Title: Protein abundance in wild-type human HEK293 cells (1 to 223 of 7153)

Whole-cell proteome of parental human embryonic kidney HEK293 cells, the reference line for knockouts of individual respiratory chain subunits. The cells were grown in DMEM/F-12 with serum and uridine. Uridine lets respiration-deficient cells make pyrimidines, and the wild-type cells received the same medium.

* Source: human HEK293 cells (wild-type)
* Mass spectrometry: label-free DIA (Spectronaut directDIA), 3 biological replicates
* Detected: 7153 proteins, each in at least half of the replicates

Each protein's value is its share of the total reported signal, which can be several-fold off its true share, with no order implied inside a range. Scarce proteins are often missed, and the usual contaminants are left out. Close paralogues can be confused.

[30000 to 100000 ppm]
{"Gene": "H2AC20/H2AC18", "Protein name": "Histone H2A type 2-C"}

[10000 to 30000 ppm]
{"Symbol": "ACTG1", "Protein name": "Actin, cytoplasmic 2"}
{"Symbol": "EEF1A1", "Protein name": "Elongation factor 1-alpha 1"}
{"Symbol": "H1-3", "Protein name": "Histone H1.3"}
{"Symbol": "H2BC11/H2BC21", "Protein name": "Histone H2B type 1-J"}
{"Symbol": "H2BC13", "Protein name": "Histone H2B type 1-L"}
{"Symbol": "H4C1", "Protein name": "Histone H4"}
{"Symbol": "HSPA1A/HSPA1B", "Protein name": "Heat shock 70 kDa protein 1A"}

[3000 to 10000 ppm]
{"Gene": "CKB", "Protein name": "Creatine kinase B-type"}
{"Gene": "DPYSL5", "Protein name": "Dihydropyrimidinase-related protein 5"}
{"Gene": "EEF2", "Protein name": "Elongation factor 2"}
{"Gene": "ENO1", "Protein name": "Alpha-enolase"}
{"Gene": "GAPDH", "Protein name": "Glyceraldehyde-3-phosphate dehydrogenase"}
{"Gene": "H1-4", "Protein name": "Histone H1.4"}
{"Gene": "H3C1/H3-3A/H3-4/…", "Protein name": "Histone H3.1"}
{"Gene": "HNRNPA1", "Protein name": "Heterogeneous nuclear ribonucleoprotein A1"}
{"Gene": "HNRNPA2B1", "Protein name": "Heterogeneous nuclear ribonucleoproteins A2/B1"}
{"Gene": "HNRNPC", "Protein name": "Heterogeneous nuclear ribonucleoproteins C1/C2"}
{"Gene": "HNRNPK", "Protein name": "Heterogeneous nuclear ribonucleoprotein K"}
{"Gene": "HNRNPU", "Protein name": "Heterogeneous nuclear ribonucleoprotein U"}
{"Gene": "HSP90AB1", "Protein name": "Heat shock protein HSP 90-beta"}
{"Gene": "HSPD1", "Protein name": "60 kDa heat shock protein, mitochondrial"}
{"Gene": "HSPE1", "Protein name": "10 kDa heat shock protein, mitochondrial"}
{"Gene": "NCL", "Protein name": "Nucleolin"}
{"Gene": "NPM1", "Protein name": "Nucleophosmin"}
{"Gene": "PKM", "Protein name": "Pyruvate kinase PKM"}
{"Gene": "PPIA", "Protein name": "Peptidyl-prolyl cis-trans isomerase A"}
{"Gene": "SLC25A5", "Protein name": "ADP/ATP translocase 2"}
{"Gene": "TRAP1", "Protein name": "Heat shock protein 75 kDa, mitochondrial"}
{"Gene": "TUBA1B", "Protein name": "Tubulin alpha-1B chain"}
{"Gene": "TUBB", "Protein name": "Tubulin beta chain"}
{"Gene": "TUBB4B", "Protein name": "Tubulin beta-4B chain"}
{"Gene": "UBB/UBC/RPS27A/…", "Protein name": "Polyubiquitin-B"}
{"Gene": "VIM", "Protein name": "Vimentin"}

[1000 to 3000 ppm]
{"Symbol": "ACTN4", "Protein name": "Alpha-actinin-4"}
{"Symbol": "AHCY", "Protein name": "Adenosylhomocysteinase"}
{"Symbol": "ALDOA", "Protein name": "Fructose-bisphosphate aldolase A"}
{"Symbol": "ATP5F1A", "Protein name": "ATP synthase F(1) complex subunit alpha, mitochondrial"}
{"Symbol": "ATP5F1B", "Protein name": "ATP synthase F(1) complex subunit beta, mitochondrial"}
{"Symbol": "C1QBP", "Protein name": "Complement component 1 Q subcomponent-binding protein, mitochondrial"}
{"Symbol": "CANX", "Protein name": "Calnexin"}
{"Symbol": "CCT2", "Protein name": "T-complex protein 1 subunit beta"}
{"Symbol": "CFL1", "Protein name": "Cofilin-1"}
{"Symbol": "CS", "Protein name": "Citrate synthase, mitochondrial"}
{"Symbol": "DDX21", "Protein name": "Nucleolar RNA helicase 2"}
{"Symbol": "DDX39B", "Protein name": "Spliceosome RNA helicase DDX39B"}
{"Symbol": "DDX5", "Protein name": "Probable ATP-dependent RNA helicase DDX5"}
{"Symbol": "DHX9", "Protein name": "ATP-dependent RNA helicase A"}
{"Symbol": "EEF1B2", "Protein name": "Elongation factor 1-beta"}
{"Symbol": "EEF1G", "Protein name": "Elongation factor 1-gamma"}
{"Symbol": "EFTUD2", "Protein name": "116 kDa U5 small nuclear ribonucleoprotein component"}
{"Symbol": "EIF4A1", "Protein name": "Eukaryotic initiation factor 4A-I"}
{"Symbol": "EIF5A", "Protein name": "Eukaryotic translation initiation factor 5A-1"}
{"Symbol": "ENO3", "Protein name": "Beta-enolase"}
{"Symbol": "ERH", "Protein name": "Enhancer of rudimentary homolog"}
{"Symbol": "FASN", "Protein name": "Fatty acid synthase"}
{"Symbol": "FBL", "Protein name": "rRNA 2'-O-methyltransferase fibrillarin"}
{"Symbol": "FLNA", "Protein name": "Filamin-A"}
{"Symbol": "GAPDHS", "Protein name": "Glyceraldehyde-3-phosphate dehydrogenase, testis-specific"}
{"Symbol": "GSTO1", "Protein name": "Glutathione S-transferase omega-1"}
{"Symbol": "H1-2", "Protein name": "Histone H1.2"}
{"Symbol": "H2AZ1/H2AZ2", "Protein name": "Histone H2A.Z"}
{"Symbol": "H3-7", "Protein name": "Histone H3-7"}
{"Symbol": "HNRNPA3", "Protein name": "Heterogeneous nuclear ribonucleoprotein A3"}
{"Symbol": "HNRNPDL", "Protein name": "Heterogeneous nuclear ribonucleoprotein D-like"}
{"Symbol": "HNRNPH1", "Protein name": "Heterogeneous nuclear ribonucleoprotein H"}
{"Symbol": "HNRNPL", "Protein name": "Heterogeneous nuclear ribonucleoprotein L"}
{"Symbol": "HNRNPM", "Protein name": "Heterogeneous nuclear ribonucleoprotein M"}
{"Symbol": "HSP90AA1", "Protein name": "Heat shock protein HSP 90-alpha"}
{"Symbol": "HSP90B1", "Protein name": "Endoplasmin"}
{"Symbol": "HSPA2", "Protein name": "Heat shock-related 70 kDa protein 2"}
{"Symbol": "HSPA5", "Protein name": "Endoplasmic reticulum chaperone BiP"}
{"Symbol": "HSPA8", "Protein name": "Heat shock cognate 71 kDa protein"}
{"Symbol": "HSPA9", "Protein name": "Stress-70 protein, mitochondrial"}
{"Symbol": "ILF2", "Protein name": "Interleukin enhancer-binding factor 2"}
{"Symbol": "ILF3", "Protein name": "Interleukin enhancer-binding factor 3"}
{"Symbol": "KHSRP", "Protein name": "Far upstream element-binding protein 2"}
{"Symbol": "KPNB1", "Protein name": "Importin subunit beta-1"}
{"Symbol": "LDHA", "Protein name": "L-lactate dehydrogenase A chain"}
{"Symbol": "LDHB", "Protein name": "L-lactate dehydrogenase B chain"}
{"Symbol": "LMNB1", "Protein name": "Lamin-B1"}
{"Symbol": "LRPPRC", "Protein name": "Leucine-rich PPR motif-containing protein, mitochondrial"}
{"Symbol": "LRRC59", "Protein name": "Leucine-rich repeat-containing protein 59"}
{"Symbol": "MACROH2A1", "Protein name": "Core histone macro-H2A.1"}
{"Symbol": "MATR3", "Protein name": "Matrin-3"}
{"Symbol": "MDH1", "Protein name": "Malate dehydrogenase, cytoplasmic"}
{"Symbol": "MDH2", "Protein name": "Malate dehydrogenase, mitochondrial"}
{"Symbol": "MIF", "Protein name": "Macrophage migration inhibitory factor"}
{"Symbol": "MT-CO2", "Protein name": "Cytochrome c oxidase subunit 2"}
{"Symbol": "NME2", "Protein name": "Nucleoside diphosphate kinase B"}
{"Symbol": "NONO", "Protein name": "Non-POU domain-containing octamer-binding protein"}
{"Symbol": "PARP1", "Protein name": "Poly [ADP-ribose] polymerase 1"}
{"Symbol": "PCBP2", "Protein name": "Poly(rC)-binding protein 2"}
{"Symbol": "PDIA3", "Protein name": "Protein disulfide-isomerase A3"}
{"Symbol": "PDIA6", "Protein name": "Protein disulfide-isomerase A6"}
{"Symbol": "PFN1", "Protein name": "Profilin-1"}
{"Symbol": "PGK1", "Protein name": "Phosphoglycerate kinase 1"}
{"Symbol": "PHB1", "Protein name": "Prohibitin 1"}
{"Symbol": "PHB2", "Protein name": "Prohibitin-2"}
{"Symbol": "PHGDH", "Protein name": "D-3-phosphoglycerate dehydrogenase"}
{"Symbol": "PRDX1", "Protein name": "Peroxiredoxin-1"}
{"Symbol": "PRDX2", "Protein name": "Peroxiredoxin-2"}
{"Symbol": "PRDX3", "Protein name": "Thioredoxin-dependent peroxide reductase, mitochondrial"}
{"Symbol": "PRDX6", "Protein name": "Peroxiredoxin-6"}
{"Symbol": "PTMA", "Protein name": "Prothymosin alpha"}
{"Symbol": "RAN", "Protein name": "GTP-binding nuclear protein Ran"}
{"Symbol": "RBMX", "Protein name": "RNA-binding motif protein, X chromosome"}
{"Symbol": "RPL10A", "Protein name": "Large ribosomal subunit protein uL1"}
{"Symbol": "RPL17", "Protein name": "Large ribosomal subunit protein uL22"}
{"Symbol": "RPL26", "Protein name": "Large ribosomal subunit protein uL24"}
{"Symbol": "RPL27A", "Protein name": "Large ribosomal subunit protein uL15"}
{"Symbol": "RPL31", "Protein name": "Large ribosomal subunit protein eL31"}
{"Symbol": "RPL6", "Protein name": "Large ribosomal subunit protein eL6"}
{"Symbol": "RPL7A", "Protein name": "Large ribosomal subunit protein eL8"}
{"Symbol": "RPLP0", "Protein name": "Large ribosomal subunit protein uL10"}
{"Symbol": "RPLP2", "Protein name": "Large ribosomal subunit protein P2"}
{"Symbol": "RPS18", "Protein name": "Small ribosomal subunit protein uS13"}
{"Symbol": "RPS19", "Protein name": "Small ribosomal subunit protein eS19"}
{"Symbol": "RPS25", "Protein name": "Small ribosomal subunit protein eS25"}
{"Symbol": "RPS3", "Protein name": "Small ribosomal subunit protein uS3"}
{"Symbol": "RPSA", "Protein name": "Small ribosomal subunit protein uS2"}
{"Symbol": "RRBP1", "Protein name": "Ribosome-binding protein 1"}
{"Symbol": "SFPQ", "Protein name": "Splicing factor, proline- and glutamine-rich"}
{"Symbol": "SRSF1", "Protein name": "Serine/arginine-rich splicing factor 1"}
{"Symbol": "SRSF3", "Protein name": "Serine/arginine-rich splicing factor 3"}
{"Symbol": "SRSF7", "Protein name": "Serine/arginine-rich splicing factor 7"}
{"Symbol": "SUB1", "Protein name": "Activated RNA polymerase II transcriptional coactivator p15"}
{"Symbol": "SUMO3", "Protein name": "Small ubiquitin-related modifier 3"}
{"Symbol": "SYNCRIP", "Protein name": "Heterogeneous nuclear ribonucleoprotein Q"}
{"Symbol": "TAF15", "Protein name": "TATA-binding protein-associated factor 2N"}
{"Symbol": "TPI1", "Protein name": "Triosephosphate isomerase"}
{"Symbol": "TUBB2A", "Protein name": "Tubulin beta-2A chain"}
{"Symbol": "TUFM", "Protein name": "Elongation factor Tu, mitochondrial"}
{"Symbol": "TXN", "Protein name": "Thioredoxin"}
{"Symbol": "VDAC1", "Protein name": "Non-selective voltage-gated ion channel VDAC1"}
{"Symbol": "VDAC2", "Protein name": "Non-selective voltage-gated ion channel VDAC2"}
{"Symbol": "YWHAB", "Protein name": "14-3-3 protein beta/alpha"}
{"Symbol": "YWHAE", "Protein name": "14-3-3 protein epsilon"}
{"Symbol": "YWHAZ", "Protein name": "14-3-3 protein zeta/delta"}

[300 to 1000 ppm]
{"Gene name": "ALYREF", "Protein": "THO complex subunit 4"}
{"Gene name": "ATP1A1", "Protein": "Sodium/potassium-transporting ATPase subunit alpha-1"}
{"Gene name": "BANF1", "Protein": "Barrier-to-autointegration factor"}
{"Gene name": "BSG", "Protein": "Basigin"}
{"Gene name": "CALR", "Protein": "Calreticulin"}
{"Gene name": "CCT6A", "Protein": "T-complex protein 1 subunit zeta"}
{"Gene name": "CCT7", "Protein": "T-complex protein 1 subunit eta"}
{"Gene name": "CCT8", "Protein": "T-complex protein 1 subunit theta"}
{"Gene name": "CLTC", "Protein": "Clathrin heavy chain 1"}
{"Gene name": "COX5B", "Protein": "Cytochrome c oxidase subunit 5B, mitochondrial"}
{"Gene name": "CYB5R3", "Protein": "NADH-cytochrome b5 reductase 3"}
{"Gene name": "DDX17", "Protein": "Probable ATP-dependent RNA helicase DDX17"}
{"Gene name": "EEF1D", "Protein": "Elongation factor 1-delta"}
{"Gene name": "ELAVL1", "Protein": "ELAV-like protein 1"}
{"Gene name": "ETFB", "Protein": "Electron transfer flavoprotein subunit beta"}
{"Gene name": "FUS", "Protein": "RNA-binding protein FUS"}
{"Gene name": "GANAB", "Protein": "Neutral alpha-glucosidase AB"}
{"Gene name": "GLO1", "Protein": "Lactoylglutathione lyase"}
{"Gene name": "GOT2", "Protein": "Aspartate aminotransferase, mitochondrial"}
{"Gene name": "GPI", "Protein": "Glucose-6-phosphate isomerase"}
{"Gene name": "HNRNPAB", "Protein": "Heterogeneous nuclear ribonucleoprotein A/B"}
{"Gene name": "HNRNPD", "Protein": "Heterogeneous nuclear ribonucleoprotein D0"}
{"Gene name": "HNRNPR", "Protein": "Heterogeneous nuclear ribonucleoprotein R"}
{"Gene name": "KRT18", "Protein": "Keratin, type I cytoskeletal 18"}
{"Gene name": "KRT19", "Protein": "Keratin, type I cytoskeletal 19"}
{"Gene name": "MRPL12", "Protein": "Large ribosomal subunit protein bL12m"}
{"Gene name": "MYO10", "Protein": "Unconventional myosin-X"}
{"Gene name": "NME1", "Protein": "Nucleoside diphosphate kinase A"}
{"Gene name": "P4HB", "Protein": "Protein disulfide-isomerase"}
{"Gene name": "PA2G4", "Protein": "Proliferation-associated protein 2G4"}
{"Gene name": "PABPC1", "Protein": "Polyadenylate-binding protein 1"}
{"Gene name": "PARK7", "Protein": "Parkinson disease protein 7"}
{"Gene name": "PCBP1", "Protein": "Poly(rC)-binding protein 1"}
{"Gene name": "PCNA", "Protein": "Proliferating cell nuclear antigen"}
{"Gene name": "PGAM1", "Protein": "Phosphoglycerate mutase 1"}
{"Gene name": "PGRMC1", "Protein": "Membrane-associated progesterone receptor component 1"}
{"Gene name": "PLXNA1", "Protein": "Plexin-A1"}
{"Gene name": "PRDX4", "Protein": "Peroxiredoxin-4"}
{"Gene name": "PRKCSH", "Protein": "Glucosidase 2 subunit beta"}
{"Gene name": "PSAP", "Protein": "Prosaposin"}
{"Gene name": "RAB11B", "Protein": "Ras-related protein Rab-11B"}
{"Gene name": "RAB1B", "Protein": "Ras-related protein Rab-1B"}
{"Gene name": "RANBP1", "Protein": "Ran-specific GTPase-activating protein"}
{"Gene name": "RBBP7", "Protein": "Histone-binding protein RBBP7"}
{"Gene name": "RPL12", "Protein": "Large ribosomal subunit protein uL11"}
{"Gene name": "RPL13", "Protein": "Large ribosomal subunit protein eL13"}
{"Gene name": "RPL15", "Protein": "Large ribosomal subunit protein eL15"}
{"Gene name": "RPL22", "Protein": "Large ribosomal subunit protein eL22"}
{"Gene name": "RPL27", "Protein": "Large ribosomal subunit protein eL27"}
{"Gene name": "RPL3", "Protein": "Large ribosomal subunit protein uL3"}
{"Gene name": "RPL4", "Protein": "Large ribosomal subunit protein uL4"}
{"Gene name": "RPL7", "Protein": "Large ribosomal subunit protein uL30"}
{"Gene name": "RPS11", "Protein": "Small ribosomal subunit protein uS17"}
{"Gene name": "RPS12", "Protein": "Small ribosomal subunit protein eS12"}
{"Gene name": "RPS14", "Protein": "Small ribosomal subunit protein uS11"}
{"Gene name": "RPS15A", "Protein": "Small ribosomal subunit protein uS8"}
{"Gene name": "RPS16", "Protein": "Small ribosomal subunit protein uS9"}
{"Gene name": "RPS20", "Protein": "Small ribosomal subunit protein uS10"}
{"Gene name": "RPS28", "Protein": "Small ribosomal subunit protein eS28"}
{"Gene name": "RPS3A", "Protein": "Small ribosomal subunit protein eS1"}
{"Gene name": "RPS4X", "Protein": "Small ribosomal subunit protein eS4, X isoform"}
{"Gene name": "RPS8", "Protein": "Small ribosomal subunit protein eS8"}
{"Gene name": "RPS9", "Protein": "Small ribosomal subunit protein uS4"}
{"Gene name": "SETSIP", "Protein": "Protein SETSIP"}
{"Gene name": "SHMT2", "Protein": "Serine hydroxymethyltransferase, mitochondrial"}
{"Gene name": "SLC1A5", "Protein": "Neutral amino acid transporter B(0)"}
{"Gene name": "SNRNP70", "Protein": "U1 small nuclear ribonucleoprotein 70 kDa"}
{"Gene name": "SNRPA1", "Protein": "U2 small nuclear ribonucleoprotein A'"}
{"Gene name": "SNRPD2", "Protein": "Small nuclear ribonucleoprotein Sm D2"}
{"Gene name": "SNRPD3", "Protein": "Small nuclear ribonucleoprotein Sm D3"}
{"Gene name": "SNU13", "Protein": "NHP2-like protein 1"}
{"Gene name": "SOD1", "Protein": "Superoxide dismutase [Cu-Zn]"}
{"Gene name": "SRSF6", "Protein": "Serine/arginine-rich splicing factor 6"}
{"Gene name": "SRSF9", "Protein": "Serine/arginine-rich splicing factor 9"}
{"Gene name": "ST13", "Protein": "Hsc70-interacting protein"}
{"Gene name": "STIP1", "Protein": "Stress-induced-phosphoprotein 1"}
{"Gene name": "STMN1", "Protein": "Stathmin"}
{"Gene name": "TMPO", "Protein": "Lamina-associated polypeptide 2, isoform alpha"}
{"Gene name": "TRIM28", "Protein": "Transcription intermediary factor 1-beta"}
{"Gene name": "UBA1", "Protein": "Ubiquitin-like modifier-activating enzyme 1"}
{"Gene name": "VCP", "Protein": "Transitional endoplasmic reticulum ATPase"}
{"Gene name": "XRCC6", "Protein": "X-ray repair cross-complementing protein 6"}
{"Gene name": "YBX1", "Protein": "Y-box-binding protein 1"}
{"Gene name": "YWHAQ", "Protein": "14-3-3 protein theta"}

The most abundant proteins are the core histones, HSP70, elongation factor 1-alpha and nuclear RNA-binding hnRNPs, as expected for a fast-dividing cell line. Creatine kinase B and DPYSL5 rank high, in keeping with the known neuronal-like features of HEK293 cells.